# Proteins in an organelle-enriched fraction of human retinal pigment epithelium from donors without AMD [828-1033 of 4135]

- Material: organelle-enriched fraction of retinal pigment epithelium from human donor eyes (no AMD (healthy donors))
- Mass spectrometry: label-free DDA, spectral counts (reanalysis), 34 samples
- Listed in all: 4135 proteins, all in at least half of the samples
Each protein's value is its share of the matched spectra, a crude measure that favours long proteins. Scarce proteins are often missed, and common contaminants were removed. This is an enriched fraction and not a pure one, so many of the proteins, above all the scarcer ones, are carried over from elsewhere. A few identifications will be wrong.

Gene name	Protein id	Protein name	Share (%)	Detected in
HNRNPD	Q14103	Heterogeneous nuclear ribonucleoprotein D0	0.033	34/34
SLC4A10	Q6U841	Sodium-driven chloride bicarbonate exchanger	0.033	34/34
ACTR3	P61158	Actin-related protein 3	0.033	34/34
POGLUT1	Q8NBL1	Protein O-glucosyltransferase 1	0.033	34/34
TMED4	Q7Z7H5	Transmembrane emp24 domain-containing protein 4	0.033	34/34
TSPAN10	Q9H1Z9	Tetraspanin-10	0.033	31/34
RAB4B	P61018	Ras-related protein Rab-4B	0.033	34/34
PIP4P2	Q8N4L2	Type 2 phosphatidylinositol 4,5-bisphosphate 4-phosphatase	0.033	34/34
RAB3GAP1	Q15042	Rab3 GTPase-activating protein catalytic subunit	0.033	33/34
IDH3B	O43837	Isocitrate dehydrogenase [NAD] subunit beta, mitochondrial	0.033	34/34
SFRP5	Q5T4F7	Secreted frizzled-related protein 5	0.033	34/34
YWHAZ	P63104	14-3-3 protein zeta/delta	0.033	34/34
HIBCH	Q6NVY1	3-hydroxyisobutyryl-CoA hydrolase, mitochondrial	0.033	34/34
P4HTM	Q9NXG6	Transmembrane prolyl 4-hydroxylase	0.033	34/34
SEC61A1	P61619	Protein transport protein Sec61 subunit alpha isoform 1	0.033	34/34
SYNCRIP	O60506	Heterogeneous nuclear ribonucleoprotein Q	0.033	34/34
PTGES2	Q9H7Z7	Prostaglandin E synthase 2	0.033	34/34
ARPC1B	O15143	Actin-related protein 2/3 complex subunit 1B	0.033	34/34
ALG11	Q2TAA5	GDP-Man:Man(3)GlcNAc(2)-PP-Dol alpha-1,2-mannosyltransferase	0.033	34/34
NIPSNAP1	Q9BPW8	Protein NipSnap homolog 1	0.033	34/34
CFH	P08603	Complement factor H	0.033	34/34
TRAPPC10	P48553	Trafficking protein particle complex subunit 10	0.033	34/34
ILF2	Q12905	Interleukin enhancer-binding factor 2	0.033	34/34
COX5B	P10606	Cytochrome c oxidase subunit 5B, mitochondrial	0.033	34/34
YWHAQ	P27348	14-3-3 protein theta	0.033	34/34
RUFY2	Q8WXA3	RUN and FYVE domain-containing protein 2	0.033	34/34
CYB5A	P00167	Cytochrome b5	0.033	34/34
LDHA	P00338	L-lactate dehydrogenase A chain	0.033	34/34
PARK7	Q99497	Parkinson disease protein 7	0.033	34/34
B3GAT3	O94766	Galactosylgalactosylxylosylprotein 3-beta-glucuronosyltransferase 3	0.033	34/34
RPL5	P46777	Large ribosomal subunit protein uL18	0.033	34/34
SLC6A20	Q9NP91	Sodium- and chloride-dependent transporter XTRP3	0.033	34/34
SYNE2	Q8WXH0	Nesprin-2	0.032	34/34
MTX1	Q13505	Metaxin-1	0.032	34/34
RAB10	P61026	Ras-related protein Rab-10	0.032	34/34
SOD1	P00441	Superoxide dismutase [Cu-Zn]	0.032	34/34
ITGB5	P18084	Integrin beta-5	0.032	34/34
TXNRD1	Q16881	Thioredoxin reductase 1, cytoplasmic	0.032	34/34
PTBP1	P26599	Polypyrimidine tract-binding protein 1	0.032	34/34
IDH3A	P50213	Isocitrate dehydrogenase [NAD] subunit alpha, mitochondrial	0.032	34/34
OXCT1	P55809	Succinyl-CoA:3-ketoacid coenzyme A transferase 1, mitochondrial	0.032	34/34
SLC4A2	P04920	Anion exchange protein 2	0.032	34/34
LYN	P07948	Tyrosine-protein kinase Lyn	0.032	34/34
DMXL1	Q9Y485	DmX-like protein 1	0.032	34/34
SNRNP200	O75643	U5 small nuclear ribonucleoprotein 200 kDa helicase	0.032	34/34
DDX17	Q92841	Probable ATP-dependent RNA helicase DDX17	0.032	34/34
PABPC1	P11940	Polyadenylate-binding protein 1	0.032	34/34
UBXN6	Q9BZV1	UBX domain-containing protein 6	0.032	34/34
PCBP1	Q15365	Poly(rC)-binding protein 1	0.032	34/34
MFGE8	Q08431	Lactadherin	0.032	34/34
SLK	Q9H2G2	STE20-like serine/threonine-protein kinase	0.032	34/34
HSPE1	P61604	10 kDa heat shock protein, mitochondrial	0.032	34/34
DARS2	Q6PI48	Aspartate--tRNA ligase, mitochondrial	0.032	34/34
LONP2	Q86WA8	Lon protease homolog 2, peroxisomal	0.032	34/34
RPS8	P62241	Small ribosomal subunit protein eS8	0.032	34/34
RPL10	P27635	Large ribosomal subunit protein uL16	0.032	34/34
GNPAT	O15228	Dihydroxyacetone phosphate acyltransferase	0.032	34/34
P3H1	Q32P28	Prolyl 3-hydroxylase 1	0.032	34/34
DHTKD1	Q96HY7	2-oxoadipate dehydrogenase complex component E1	0.032	34/34
PMEL	P40967	Melanocyte protein PMEL	0.032	34/34
STX12	Q86Y82	Syntaxin-12	0.032	34/34
SPHK2	Q9NRA0	Sphingosine kinase 2	0.031	34/34
SUMF2	Q8NBJ7	Inactive C-alpha-formylglycine-generating enzyme 2	0.031	34/34
MCFD2	Q8NI22	Multiple coagulation factor deficiency protein 2	0.031	34/34
DPP7	Q9UHL4	Dipeptidyl peptidase 2	0.031	34/34
SLC25A10	Q9UBX3	Mitochondrial dicarboxylate carrier	0.031	34/34
NDUFS8	O00217	NADH dehydrogenase [ubiquinone] iron-sulfur protein 8, mitochondrial	0.031	34/34
DLG1	Q12959	Disks large homolog 1	0.031	34/34
PLD5	Q8N7P1	Inactive phospholipase D5	0.031	34/34
PEX14	O75381	Peroxisomal membrane protein PEX14	0.031	34/34
DHCR7	Q9UBM7	7-dehydrocholesterol reductase	0.031	34/34
RNH1	P13489	Ribonuclease inhibitor	0.031	34/34
ROM1	Q03395	Rod outer segment membrane protein 1	0.031	34/34
LCP1	P13796	Plastin-2	0.031	34/34
GOLM1	Q8NBJ4	Golgi membrane protein 1	0.031	34/34
MFAP3L	O75121	Microfibrillar-associated protein 3-like	0.031	34/34
STXBP2	Q15833	Syntaxin-binding protein 2	0.031	33/34
MGAT1	P26572	Alpha-1,3-mannosyl-glycoprotein 2-beta-N-acetylglucosaminyltransferase	0.031	34/34
TMTC3	Q6ZXV5	Protein O-mannosyl-transferase TMTC3	0.031	34/34
ENPP4	Q9Y6X5	Bis(5'-adenosyl)-triphosphatase ENPP4	0.031	34/34
CRELD1	Q96HD1	Protein disulfide isomerase CRELD1	0.031	34/34
LRRC47	Q8N1G4	Leucine-rich repeat-containing protein 47	0.031	34/34
SEC16A	O15027	Protein transport protein Sec16A	0.031	34/34
ACOT2	P49753	Acyl-coenzyme A thioesterase 2, mitochondrial	0.031	34/34
DCTN1	Q14203	Dynactin subunit 1	0.031	34/34
CERS4	Q9HA82	Ceramide synthase 4	0.031	34/34
FKBP8	Q14318	Peptidyl-prolyl cis-trans isomerase FKBP8	0.031	34/34
EPB41L3	Q9Y2J2	Band 4.1-like protein 3	0.031	34/34
PA2G4	Q9UQ80	Proliferation-associated protein 2G4	0.031	34/34
TOMM22	Q9NS69	Mitochondrial import receptor subunit TOM22 homolog	0.031	34/34
UPF1	Q92900	Regulator of nonsense transcripts 1	0.031	34/34
PROM1	O43490	Prominin-1	0.031	34/34
PEX11B	O96011	Peroxisomal membrane protein 11B	0.031	34/34
H2BC11	P06899	Histone H2B type 1-J	0.031	34/34
CCT6A	P40227	T-complex protein 1 subunit zeta	0.031	34/34
TMCC3	Q9ULS5	Transmembrane and coiled-coil domain protein 3	0.031	34/34
RPS7	P62081	Small ribosomal subunit protein eS7	0.031	34/34
GIT1	Q9Y2X7	ARF GTPase-activating protein GIT1	0.031	34/34
EIF5A	P63241	Eukaryotic translation initiation factor 5A-1	0.031	34/34
NONO	Q15233	Non-POU domain-containing octamer-binding protein	0.031	34/34
CPQ	Q9Y646	Carboxypeptidase Q	0.031	34/34
VAMP2	P63027	Vesicle-associated membrane protein 2	0.031	34/34
HLA-A	P04439	HLA class I histocompatibility antigen, A alpha chain	0.031	34/34
KCTD4	Q8WVF5	BTB/POZ domain-containing protein KCTD4	0.031	34/34
STXBP1	P61764	Syntaxin-binding protein 1	0.031	34/34
TRAPPC8	Q9Y2L5	Trafficking protein particle complex subunit 8	0.031	34/34
SLC16A8	O95907	Monocarboxylate transporter 3	0.031	34/34
AARS1	P49588	Alanine--tRNA ligase, cytoplasmic	0.031	34/34
ADCK1	Q86TW2	AarF domain-containing protein kinase 1	0.03	34/34
WDR91	A4D1P6	WD repeat-containing protein 91	0.03	34/34
MYO1D	O94832	Unconventional myosin-Id	0.03	34/34
HACL1	Q9UJ83	2-hydroxyacyl-CoA lyase 1	0.03	34/34
OAT	P04181	Ornithine aminotransferase, mitochondrial	0.03	34/34
TMX4	Q9H1E5	Thioredoxin-related transmembrane protein 4	0.03	34/34
RMDN2	Q96LZ7	Regulator of microtubule dynamics protein 2	0.03	34/34
EMC8	O43402	ER membrane protein complex subunit 8	0.03	34/34
PDK2	Q15119	[Pyruvate dehydrogenase (acetyl-transferring)] kinase isozyme 2, mitochondrial	0.03	34/34
SDF2L1	Q9HCN8	Stromal cell-derived factor 2-like protein 1	0.03	34/34
VPS16	Q9H269	Vacuolar protein sorting-associated protein 16 homolog	0.03	34/34
PSMC4	P43686	26S proteasome regulatory subunit 6B	0.03	34/34
ACOT8	O14734	Acyl-coenzyme A thioesterase 8	0.03	34/34
ABCB7	O75027	Iron-sulfur clusters transporter ABCB7, mitochondrial	0.03	34/34
CCDC22	O60826	Coiled-coil domain-containing protein 22	0.03	34/34
HMGCL	P35914	Hydroxymethylglutaryl-CoA lyase, mitochondrial	0.03	34/34
CNPY3	Q9BT09	Protein canopy homolog 3	0.03	34/34
RPS2	P15880	Small ribosomal subunit protein uS5	0.03	34/34
TMEM205	Q6UW68	Transmembrane protein 205	0.03	34/34
PSMC6	P62333	26S proteasome regulatory subunit 10B	0.03	34/34
A2M	P01023	Alpha-2-macroglobulin	0.03	32/34
RPS3	P23396	Small ribosomal subunit protein uS3	0.03	34/34
NDUFB6	O95139	NADH dehydrogenase [ubiquinone] 1 beta subcomplex subunit 6	0.03	34/34
CFL1	P23528	Cofilin-1	0.03	34/34
ARF4	P18085	ADP-ribosylation factor 4	0.03	34/34
SLMAP	Q14BN4	Sarcolemmal membrane-associated protein	0.03	34/34
ITPRIP	Q8IWB1	Inositol 1,4,5-trisphosphate receptor-interacting protein	0.03	34/34
EMC2	Q15006	ER membrane protein complex subunit 2	0.03	34/34
ACOT11	Q8WXI4	Acyl-coenzyme A thioesterase 11	0.03	34/34
HNRNPC	P07910	Heterogeneous nuclear ribonucleoproteins C1/C2	0.03	34/34
PHKB	Q93100	Phosphorylase b kinase regulatory subunit beta	0.03	34/34
SEC62	Q99442	Translocation protein SEC62	0.03	34/34
DHRS1	Q96LJ7	Dehydrogenase/reductase SDR family member 1	0.03	34/34
ECHDC1	Q9NTX5	Ethylmalonyl-CoA decarboxylase	0.029	34/34
DECR1	Q16698	2,4-dienoyl-CoA reductase [(3E)-enoyl-CoA-producing], mitochondrial	0.029	34/34
EIF4G1	Q04637	Eukaryotic translation initiation factor 4 gamma 1	0.029	34/34
TMED2	Q15363	Transmembrane emp24 domain-containing protein 2	0.029	34/34
STAT3	P40763	Signal transducer and activator of transcription 3	0.029	33/34
TOR1A	O14656	Torsin-1A	0.029	34/34
CISD2	Q8N5K1	CDGSH iron-sulfur domain-containing protein 2	0.029	34/34
CYCS	P99999	Cytochrome c	0.029	34/34
LMF1	Q96S06	Lipase maturation factor 1	0.029	34/34
RPL12	P30050	Large ribosomal subunit protein uL11	0.029	34/34
DAAM1	Q9Y4D1	Disheveled-associated activator of morphogenesis 1	0.029	34/34
OSBP	P22059	Oxysterol-binding protein 1	0.029	34/34
PDXDC1	Q6P996	Pyridoxal-dependent decarboxylase domain-containing protein 1	0.029	31/34
HSPA13	P48723	Heat shock 70 kDa protein 13	0.029	34/34
MRPS22	P82650	Small ribosomal subunit protein mS22	0.029	34/34
HLA-B	P01889	HLA class I histocompatibility antigen, B alpha chain	0.029	34/34
UBXN4	Q92575	UBX domain-containing protein 4	0.029	34/34
SKIC3	Q6PGP7	Superkiller complex protein 3	0.029	34/34
RPL17	P18621	Large ribosomal subunit protein uL22	0.029	34/34
PIP4K2C	Q8TBX8	Phosphatidylinositol 5-phosphate 4-kinase type-2 gamma	0.029	33/34
CERS2	Q96G23	Ceramide synthase 2	0.029	34/34
CPD	O75976	Carboxypeptidase D	0.029	34/34
SLC25A1	P53007	Tricarboxylate transport protein, mitochondrial	0.029	34/34
PTDSS2	Q9BVG9	Phosphatidylserine synthase 2	0.029	34/34
LMF2	Q9BU23	Lipase maturation factor 2	0.029	34/34
NDRG2	Q9UN36	Protein NDRG2	0.029	34/34
TMEM68	Q96MH6	DGAT1/2-independent enzyme synthesizing storage lipids	0.029	34/34
RPL23A	P62750	Large ribosomal subunit protein uL23	0.029	34/34
RTCB	Q9Y3I0	RNA-splicing ligase RtcB homolog	0.029	34/34
SCRIB	Q14160	Protein scribble homolog	0.028	34/34
CADM4	Q8NFZ8	Cell adhesion molecule 4	0.028	34/34
TM9SF4	Q92544	Transmembrane 9 superfamily member 4	0.028	34/34
NDUFS7	O75251	NADH dehydrogenase [ubiquinone] iron-sulfur protein 7, mitochondrial	0.028	34/34
MAVS	Q7Z434	Mitochondrial antiviral-signaling protein	0.028	34/34
SQLE	Q14534	Squalene monooxygenase	0.028	34/34
LACTB2	Q53H82	Endoribonuclease LACTB2	0.028	34/34
LARP1	Q6PKG0	La-related protein 1	0.028	34/34
UQCRQ	O14949	Cytochrome b-c1 complex subunit 8	0.028	34/34
HM13	Q8TCT9	Signal peptide peptidase	0.028	34/34
NDUFA11	Q86Y39	NADH dehydrogenase [ubiquinone] 1 alpha subcomplex subunit 11	0.028	34/34
NCL	P19338	Nucleolin	0.028	32/34
CDC42BPB	Q9Y5S2	Serine/threonine-protein kinase MRCK beta	0.028	34/34
DNAJA3	Q96EY1	DnaJ homolog subfamily A member 3, mitochondrial	0.028	34/34
EIF3A	Q14152	Eukaryotic translation initiation factor 3 subunit A	0.028	34/34
ABAT	P80404	4-aminobutyrate aminotransferase, mitochondrial	0.028	34/34
TRPV4	Q9HBA0	Transient receptor potential cation channel subfamily V member 4	0.028	34/34
NPC1	O15118	NPC intracellular cholesterol transporter 1	0.028	34/34
ACAD8	Q9UKU7	Isobutyryl-CoA dehydrogenase, mitochondrial	0.028	34/34
TRAPPC11	Q7Z392	Trafficking protein particle complex subunit 11	0.028	34/34
TUBA1B	P68363	Tubulin alpha-1B chain	0.028	34/34
PACS1	Q6VY07	Phosphofurin acidic cluster sorting protein 1	0.028	34/34
IMPG1	Q17R60	Interphotoreceptor matrix proteoglycan 1	0.028	34/34
DNAJC11	Q9NVH1	DnaJ homolog subfamily C member 11	0.028	34/34
GNB3	P16520	Guanine nucleotide-binding protein G(I)/G(S)/G(T) subunit beta-3	0.028	34/34
SIL1	Q9H173	Nucleotide exchange factor SIL1	0.028	34/34
RPL9	P32969	Large ribosomal subunit protein uL6	0.028	34/34
SARS2	Q9NP81	Serine--tRNA ligase, mitochondrial	0.028	34/34
ATP2B1	P20020	Plasma membrane calcium-transporting ATPase 1	0.028	34/34
SCAMP3	O14828	Secretory carrier-associated membrane protein 3	0.028	34/34
NPTN	Q9Y639	Neuroplastin	0.028	34/34
TM9SF2	Q99805	Transmembrane 9 superfamily member 2	0.028	34/34
CLGN	O14967	Calmegin	0.028	33/34
ERAP1	Q9NZ08	Endoplasmic reticulum aminopeptidase 1	0.028	34/34
ATP5MG	O75964	ATP synthase F(0) complex subunit g, mitochondrial	0.028	34/34
ARL6IP5	O75915	PRA1 family protein 3	0.028	34/34